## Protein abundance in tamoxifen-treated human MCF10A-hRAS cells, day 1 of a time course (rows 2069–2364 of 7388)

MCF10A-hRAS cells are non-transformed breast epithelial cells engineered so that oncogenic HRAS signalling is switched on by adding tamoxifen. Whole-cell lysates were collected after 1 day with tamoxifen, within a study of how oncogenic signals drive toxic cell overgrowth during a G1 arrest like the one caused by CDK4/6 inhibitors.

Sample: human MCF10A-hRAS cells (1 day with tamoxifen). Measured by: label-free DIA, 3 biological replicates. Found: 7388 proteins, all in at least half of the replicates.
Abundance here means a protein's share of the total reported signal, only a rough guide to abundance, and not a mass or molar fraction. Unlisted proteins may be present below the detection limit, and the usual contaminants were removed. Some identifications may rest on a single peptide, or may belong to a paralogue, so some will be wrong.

| Gene name | Description | Abundance (ppm) |
| --- | --- | --- |
| NACAD | NAC-alpha domain-containing protein 1 | 42 |
| RPAP3 | RNA polymerase II-associated protein 3 | 42 |
| SNX6 | Sorting nexin-6 | 42 |
| CSNK2B | Casein kinase II subunit beta | 42 |
| NOC4L | Nucleolar complex protein 4 homolog | 42 |
| PCK2 | Phosphoenolpyruvate carboxykinase [GTP], mitochondrial | 42 |
| NDC1 | Nucleoporin NDC1 | 42 |
| UBA3 | NEDD8-activating enzyme E1 catalytic subunit | 42 |
| YAP1 | Transcriptional coactivator YAP1 | 42 |
| PURA | Transcriptional activator protein Pur-alpha | 42 |
| YTHDF3 | YTH domain-containing family protein 3 | 42 |
| RASA1 | Ras GTPase-activating protein 1 | 42 |
| EFL1 | Elongation factor-like GTPase 1 | 42 |
| ATP6V0A1 | V-type proton ATPase 116 kDa subunit a 1 | 42 |
| ENOPH1 | Enolase-phosphatase E1 | 42 |
| PCNP | PEST proteolytic signal-containing nuclear protein | 42 |
| DNPH1 | 5-hydroxymethyl-dUMP N-hydrolase | 42 |
| RNF113A | E3 ubiquitin-protein ligase RNF113A | 42 |
| SCO2 | Protein SCO2 homolog, mitochondrial | 42 |
| WNK1 | Serine/threonine-protein kinase WNK1 | 42 |
| DFFA | DNA fragmentation factor subunit alpha | 42 |
| PRP4K | Serine/threonine-protein kinase PRP4 homolog | 42 |
| GNE | Bifunctional UDP-N-acetylglucosamine 2-epimerase/N-acetylmannosamine kinase | 42 |
| HARS2 | Histidine--tRNA ligase, mitochondrial | 42 |
| PAK4 | Serine/threonine-protein kinase PAK 4 | 42 |
| AHCTF1 | Protein ELYS | 42 |
| STXBP3 | Syntaxin-binding protein 3 | 41 |
| MRPL49 | Large ribosomal subunit protein mL49 | 41 |
| NDUFB8 | NADH dehydrogenase [ubiquinone] 1 beta subcomplex subunit 8, mitochondrial | 41 |
| SCD | Stearoyl-CoA desaturase | 41 |
| MESD | LRP chaperone MESD | 41 |
| NAPG | Gamma-soluble NSF attachment protein | 41 |
| IGF2R | Cation-independent mannose-6-phosphate receptor | 41 |
| MRPL21 | Large ribosomal subunit protein bL21m | 41 |
| TIA1 | Cytotoxic granule associated RNA binding protein TIA1 | 41 |
| NPLOC4 | Nuclear protein localization protein 4 homolog | 41 |
| PWP2 | Periodic tryptophan protein 2 homolog | 41 |
| COG6 | Conserved oligomeric Golgi complex subunit 6 | 41 |
| DPP9 | Dipeptidyl peptidase 9 | 41 |
| AP1M1 | AP-1 complex subunit mu-1 | 41 |
| ITPK1 | Inositol-tetrakisphosphate 1-kinase | 41 |
| HEXA | Beta-hexosaminidase subunit alpha | 41 |
| RHEB | GTP-binding protein Rheb | 41 |
| BDH1 | D-beta-hydroxybutyrate dehydrogenase, mitochondrial | 41 |
| HACD3 | Very-long-chain (3R)-3-hydroxyacyl-CoA dehydratase 3 | 41 |
| RAB3GAP1 | Rab3 GTPase-activating protein catalytic subunit | 41 |
| PBDC1 | Protein PBDC1 | 41 |
| CSNK1D | Casein kinase I isoform delta | 41 |
| TRA2A | Transformer-2 protein homolog alpha | 41 |
| PRRT2 | Proline-rich transmembrane protein 2 | 41 |
| HIBADH | 3-hydroxyisobutyrate dehydrogenase, mitochondrial | 41 |
| ALDH16A1 | Aldehyde dehydrogenase family 16 member A1 | 41 |
| GABARAPL2 | Gamma-aminobutyric acid receptor-associated protein-like 2 | 41 |
| MAP7 | Ensconsin | 40 |
| CDC123 | Translation initiation factor eIF2 assembly protein | 40 |
| LARP4 | La-related protein 4 | 40 |
| WASHC4 | WASH complex subunit 4 | 40 |
| UBFD1 | Ubiquitin domain-containing protein UBFD1 | 40 |
| GLB1 | Beta-galactosidase | 40 |
| TOLLIP | Toll-interacting protein | 40 |
| FIS1 | Mitochondrial fission 1 protein | 40 |
| PRKAG1 | 5'-AMP-activated protein kinase subunit gamma-1 | 40 |
| WASHC2A | WASH complex subunit 2A | 40 |
| CDK11B | Cyclin-dependent kinase 11B | 40 |
| WBP11 | WW domain-binding protein 11 | 40 |
| RELA | Transcription factor p65 | 40 |
| CUTA | Protein CutA | 40 |
| MON1A | Vacuolar fusion protein MON1 homolog A | 40 |
| PPIE | Peptidyl-prolyl cis-trans isomerase E | 40 |
| ZNF593 | Zinc finger protein 593 | 40 |
| CPA4 | Carboxypeptidase A4 | 40 |
| RBM27 | RNA-binding protein 27 | 40 |
| AKAP9 | A-kinase anchor protein 9 | 40 |
| TIPRL | TIP41-like protein | 40 |
| ABI1 | Abl interactor 1 | 40 |
| ABLIM3 | Actin-binding LIM protein 3 | 40 |
| MVK | Mevalonate kinase | 40 |
| KYAT3 | Kynurenine--oxoglutarate transaminase 3 | 40 |
| ISOC1 | Isochorismatase domain-containing protein 1 | 40 |
| MTX1 | Metaxin-1 | 40 |
| PMVK | Phosphomevalonate kinase | 40 |
| SERPINE1 | Plasminogen activator inhibitor 1 | 40 |
| RABL6 | Rab-like protein 6 | 40 |
| ARHGDIB | Rho GDP-dissociation inhibitor 2 | 40 |
| OSBPL9 | Oxysterol-binding protein-related protein 9 | 40 |
| AKR1C3 | Aldo-keto reductase family 1 member C3 | 39 |
| GTF2F2 | General transcription factor IIF subunit 2 | 39 |
| SNRPF | Small nuclear ribonucleoprotein F | 39 |
| SLMAP | Sarcolemmal membrane-associated protein | 39 |
| CD2AP | CD2-associated protein | 39 |
| CAVIN3 | Caveolae-associated protein 3 | 39 |
| SPINT1 | Kunitz-type protease inhibitor 1 | 39 |
| VAMP2 | Vesicle-associated membrane protein 2 | 39 |
| NT5C3B | 7-methylguanosine phosphate-specific 5'-nucleotidase | 39 |
| SNAP23 | Synaptosomal-associated protein 23 | 39 |
| EMG1 | Ribosomal RNA small subunit methyltransferase NEP1 | 39 |
| EXOC7 | Exocyst complex component 7 | 39 |
| PDPR | Pyruvate dehydrogenase phosphatase regulatory subunit, mitochondrial | 39 |
| MMS19 | MMS19 nucleotide excision repair protein homolog | 39 |
| ZC3H14 | Zinc finger CCCH domain-containing protein 14 | 39 |
| SYPL1 | Synaptophysin-like protein 1 | 39 |
| FKBP8 | Peptidyl-prolyl cis-trans isomerase FKBP8 | 39 |
| SUPV3L1 | ATP-dependent RNA helicase SUPV3L1, mitochondrial | 39 |
| SEPHS1 | Selenide, water dikinase 1 | 39 |
| BCL2L13 | Bcl-2-like protein 13 | 39 |
| PQBP1 | Polyglutamine-binding protein 1 | 39 |
| NUBP2 | Cytosolic Fe-S cluster assembly factor NUBP2 | 39 |
| NUMB | Protein numb homolog | 39 |
| PABPN1 | Polyadenylate-binding protein 2 | 39 |
| PRPF31 | U4/U6 small nuclear ribonucleoprotein Prp31 | 39 |
| CRYZ | Quinone oxidoreductase | 39 |
| COPS8 | COP9 signalosome complex subunit 8 | 39 |
| IRGQ | Immunity-related GTPase family Q protein | 39 |
| CBFB | Core-binding factor subunit beta | 39 |
| SCARB1 | SCARB1 protein | 39 |
| NME1 | Nucleoside diphosphate kinase A | 39 |
| ERAL1 | GTPase Era, mitochondrial | 39 |
| GADD45GIP1 | Large ribosomal subunit protein mL64 | 39 |
| SF3A2 | Splicing factor 3A subunit 2 | 39 |
| PLEKHA1 | Pleckstrin homology domain-containing family A member 1 | 39 |
| VAV2 | Guanine nucleotide exchange factor VAV2 | 39 |
| PTPRF | Receptor-type tyrosine-protein phosphatase F | 39 |
| LPP | Lipoma-preferred partner | 39 |
| MYO1G | Unconventional myosin-Ig | 38 |
| PPIH | Peptidyl-prolyl cis-trans isomerase H | 38 |
| DRG2 | Developmentally-regulated GTP-binding protein 2 | 38 |
| IKBKG | NF-kappa-B essential modulator | 38 |
| SH2D4A | SH2 domain-containing protein 4A | 38 |
| DUSP23 | Dual specificity protein phosphatase 23 | 38 |
| RETSAT | All-trans-retinol 13,14-reductase | 38 |
| WDR43 | WD repeat-containing protein 43 | 38 |
| SRRM1 | Serine/arginine repetitive matrix protein 1 | 38 |
| NMD3 | 60S ribosomal export protein NMD3 | 38 |
| TM9SF2 | Transmembrane 9 superfamily member 2 | 38 |
| YES1 | Tyrosine-protein kinase Yes | 38 |
| NHERF2 | Na(+)/H(+) exchange regulatory cofactor NHE-RF2 | 38 |
| USP24 | Ubiquitin carboxyl-terminal hydrolase 24 | 38 |
| NDRG1 | Protein NDRG1 | 38 |
| MARK2 | Non-specific serine/threonine protein kinase | 38 |
| SNRPB2 | U2 small nuclear ribonucleoprotein B'' | 38 |
| COPS6 | COP9 signalosome complex subunit 6 | 38 |
| VRK1 | Serine/threonine-protein kinase VRK1 | 38 |
| WDR18 | WD repeat-containing protein 18 | 38 |
| RPRD2 | Regulation of nuclear pre-mRNA domain-containing protein 2 | 38 |
| STRN | Striatin | 38 |
| RPIA | Ribose-5-phosphate isomerase | 38 |
| E9PSI1 | Transmembrane 9 superfamily member | 38 |
| PIN1 | Peptidyl-prolyl cis-trans isomerase NIMA-interacting 1 | 38 |
| LUC7L | Putative RNA-binding protein Luc7-like 1 | 38 |
| UCK2 | Uridine-cytidine kinase 2 | 38 |
| ACOT13 | Acyl-coenzyme A thioesterase 13 | 38 |
| GYG1 | Glycogenin-1 | 37 |
| TMX2 | Thioredoxin-related transmembrane protein 2 | 37 |
| KIAA1217 | Sickle tail protein homolog | 37 |
| STRN3 | Striatin-3 | 37 |
| URB1 | Nucleolar pre-ribosomal-associated protein 1 | 37 |
| BASP1 | Brain acid soluble protein 1 | 37 |
| ERBB2 | Receptor tyrosine-protein kinase erbB-2 | 37 |
| LAMC1 | Laminin subunit gamma-1 | 37 |
| NOC3L | Nucleolar complex protein 3 homolog | 37 |
| DLG1 | Disks large homolog 1 | 37 |
| NDUFB11 | NADH dehydrogenase [ubiquinone] 1 beta subcomplex subunit 11, mitochondrial | 37 |
| PSMD10 | 26S proteasome non-ATPase regulatory subunit 10 | 37 |
| CISD2 | CDGSH iron-sulfur domain-containing protein 2 | 37 |
| XPNPEP3 | Xaa-Pro aminopeptidase 3 | 37 |
| ZW10 | Centromere/kinetochore protein zw10 homolog | 37 |
| ABHD11 | sn-1-specific diacylglycerol lipase ABHD11 | 37 |
| NOB1 | RNA-binding protein NOB1 | 37 |
| ACSF3 | Malonate--CoA ligase ACSF3, mitochondrial | 37 |
| MRPL18 | Large ribosomal subunit protein uL18m | 37 |
| TFB2M | Dimethyladenosine transferase 2, mitochondrial | 37 |
| COG1 | Conserved oligomeric Golgi complex subunit 1 | 37 |
| GNA13 | Guanine nucleotide-binding protein subunit alpha-13 | 37 |
| CDC42BPA | Serine/threonine-protein kinase MRCK alpha | 37 |
| TPBG | Trophoblast glycoprotein | 37 |
| UBE2O | (E3-independent) E2 ubiquitin-conjugating enzyme | 37 |
| RAB27B | Ras-related protein Rab-27B | 37 |
| BAX | Apoptosis regulator BAX | 37 |
| TIAL1 | Nucleolysin TIAR | 37 |
| DENR | Density-regulated protein | 37 |
| RAC2 | Ras-related C3 botulinum toxin substrate 2 | 37 |
| MYO5B | Unconventional myosin-Vb | 37 |
| LARS2 | Leucine--tRNA ligase, mitochondrial | 36 |
| A0A1W2PRB8 | Cofactor required for Sp1 transcriptional activation subunit 6 | 36 |
| PADI1 | Protein-arginine deiminase type-1 | 36 |
| NDUFA2 | NADH dehydrogenase [ubiquinone] 1 alpha subcomplex subunit 2 | 36 |
| MRPL22 | Large ribosomal subunit protein uL22m | 36 |
| RIPK2 | Receptor-interacting serine/threonine-protein kinase 2 | 36 |
| STAT6 | Signal transducer and activator of transcription 6 | 36 |
| TRNT1 | CCA tRNA nucleotidyltransferase 1, mitochondrial | 36 |
| RANBP3 | Ran-binding protein 3 | 36 |
| DYNLL2 | Dynein light chain 2, cytoplasmic | 36 |
| AARSD1 | Alanyl-tRNA editing protein Aarsd1 | 36 |
| PLEKHG3 | Pleckstrin homology domain-containing family G member 3 | 36 |
| SART1 | U4/U6.U5 tri-snRNP-associated protein 1 | 36 |
| EEF1A2 | Elongation factor 1-alpha 2 | 36 |
| HDAC1 | Histone deacetylase 1 | 36 |
| IRF6 | Interferon regulatory factor 6 | 36 |
| ESRP1 | Epithelial splicing regulatory protein 1 | 36 |
| TBL2 | Transducin beta-like protein 2 | 36 |
| NFKB1 | Nuclear factor NF-kappa-B p105 subunit | 36 |
| HSP90AB4P | Putative heat shock protein HSP 90-beta 4 | 36 |
| MRPL16 | Large ribosomal subunit protein uL16m | 36 |
| CLPB | Mitochondrial disaggregase | 36 |
| CRNKL1 | Crooked neck-like protein 1 | 36 |
| GFM2 | Ribosome-releasing factor 2, mitochondrial | 36 |
| ATAD3B | ATPase family AAA domain-containing protein 3B | 36 |
| PSMG1 | Proteasome assembly chaperone 1 | 36 |
| FAHD1 | Oxaloacetate tautomerase FAHD1, mitochondrial | 36 |
| MOB1B | MOB kinase activator 1B | 36 |
| COG4 | Conserved oligomeric Golgi complex subunit 4 | 36 |
| ACSS2 | Acetyl-coenzyme A synthetase, cytoplasmic | 36 |
| LAS1L | Ribosomal biogenesis protein LAS1L | 36 |
| PPP4C | Serine/threonine-protein phosphatase 4 catalytic subunit | 36 |
| VPS28 | Vacuolar protein sorting-associated protein 28 homolog | 36 |
| CDA | Cytidine deaminase | 36 |
| URI1 | Unconventional prefoldin RPB5 interactor 1 | 36 |
| XRCC4 | DNA repair protein XRCC4 | 35 |
| PPP2R5C | Serine/threonine-protein phosphatase 2A 56 kDa regulatory subunit gamma isoform | 35 |
| AHCYL2 | Adenosylhomocysteinase 3 | 35 |
| EIF2B5 | Translation initiation factor eIF2B subunit epsilon | 35 |
| IMP3 | U3 small nucleolar ribonucleoprotein protein IMP3 | 35 |
| DAZAP1 | DAZ-associated protein 1 | 35 |
| REEP5 | Receptor expression-enhancing protein 5 | 35 |
| UBE2L5 | Ubiquitin-conjugating enzyme E2 L5 | 35 |
| PTGFRN | Prostaglandin F2 receptor negative regulator | 35 |
| MCCC1 | Methylcrotonoyl-CoA carboxylase subunit alpha, mitochondrial | 35 |
| FLAD1 | FAD synthase | 35 |
| MYO5C | Unconventional myosin-Vc | 35 |
| GM2A | Ganglioside GM2 activator | 35 |
| GPAT3 | Glycerol-3-phosphate acyltransferase 3 | 35 |
| DSC2 | Desmocollin-2 | 35 |
| HMBS | Porphobilinogen deaminase | 35 |
| RER1 | Protein RER1 | 35 |
| QTRT2 | Queuine tRNA-ribosyltransferase accessory subunit 2 | 35 |
| OCIAD2 | OCIA domain-containing protein 2 | 35 |
| PUS1 | Pseudouridylate synthase 1 homolog | 35 |
| HIBCH | 3-hydroxyisobutyryl-CoA hydrolase, mitochondrial | 35 |
| EXOSC6 | Exosome complex component MTR3 | 35 |
| PNPO | Pyridoxine-5'-phosphate oxidase | 35 |
| STK3 | Serine/threonine-protein kinase 3 | 35 |
| ARAP1 | Arf-GAP with Rho-GAP domain, ANK repeat and PH domain-containing protein 1 | 35 |
| IGBP1 | Immunoglobulin-binding protein 1 | 35 |
| TELO2 | Telomere length regulation protein TEL2 homolog | 35 |
| SLC4A7 | Sodium bicarbonate cotransporter 3 | 35 |
| LSM6 | U6 snRNA-associated Sm-like protein LSm6 | 35 |
| AGRN | Agrin | 35 |
| SMARCC1 | SWI/SNF complex subunit SMARCC1 | 34 |
| AMPD2 | AMP deaminase 2 | 34 |
| ATP6V1D | V-type proton ATPase subunit D | 34 |
| METAP1 | Methionine aminopeptidase 1 | 34 |
| EPCAM | Epithelial cell adhesion molecule | 34 |
| SH3PXD2B | SH3 and PX domain-containing protein 2B | 34 |
| C11orf98 | Uncharacterized protein C11orf98 | 34 |
| PCDH1 | Protocadherin-1 | 34 |
| ACTG1 | Actin, cytoplasmic 2 | 34 |
| PAF1 | RNA polymerase II-associated factor 1 homolog | 34 |
| NOP9 | Nucleolar protein 9 | 34 |
| AAK1 | AP2-associated protein kinase 1 | 34 |
| COQ9 | Ubiquinone biosynthesis protein COQ9, mitochondrial | 34 |
| CHCHD3 | MICOS complex subunit MIC19 | 34 |
| ASCC2 | Activating signal cointegrator 1 complex subunit 2 | 34 |
| FNTA | Protein farnesyltransferase/geranylgeranyltransferase type-1 subunit alpha | 34 |
| CDK6 | Cyclin-dependent kinase 6 | 34 |
| DDI2 | Protein DDI1 homolog 2 | 34 |
| ARHGEF10L | Rho guanine nucleotide exchange factor 10-like protein | 34 |
| RAB11FIP1 | Rab11 family-interacting protein 1 | 34 |
| DCTD | Deoxycytidylate deaminase | 34 |
| RCN2 | Reticulocalbin-2 | 34 |
| TM9SF3 | Transmembrane 9 superfamily member 3 | 34 |
| STRN4 | Striatin-4 | 34 |
| ALOX15B | Polyunsaturated fatty acid lipoxygenase ALOX15B | 34 |
| MCMBP | Mini-chromosome maintenance complex-binding protein | 34 |
| RPF2 | Ribosome production factor 2 homolog | 34 |
| LLGL2 | LLGL scribble cell polarity complex component 2 | 34 |
| KIF21A | Kinesin-like protein KIF21A | 34 |
| OSBPL10 | Oxysterol-binding protein-related protein 10 | 34 |
| PGP | Glycerol-3-phosphate phosphatase | 34 |
| NFS1 | Cysteine desulfurase | 34 |
| CNP | 2',3'-cyclic-nucleotide 3'-phosphodiesterase | 34 |
| MGST2 | Microsomal glutathione S-transferase 2 | 34 |
| JMJD7 | Bifunctional peptidase and (3S)-lysyl hydroxylase JMJD7 | 34 |
| PUM1 | Pumilio homolog 1 | 34 |
| GSK3B | Glycogen synthase kinase-3 beta | 34 |
| MRPL30 | Large ribosomal subunit protein uL30m | 34 |
| SNX17 | Sorting nexin-17 | 34 |
| DCK | Deoxycytidine kinase | 34 |
| FAM111B | Serine protease FAM111B | 34 |
| FAH | Fumarylacetoacetase | 34 |
| MTCH1 | Mitochondrial carrier homolog 1 | 34 |
| NUDCD2 | NudC domain-containing protein 2 | 33 |
| COL17A1 | Collagen alpha-1(XVII) chain | 33 |
| CREBBP | CREB-binding protein | 33 |
| SPTLC2 | Serine palmitoyltransferase 2 | 33 |
| NDUFS5 | NADH dehydrogenase [ubiquinone] iron-sulfur protein 5 | 33 |
| TRIP10 | Cdc42-interacting protein 4 | 33 |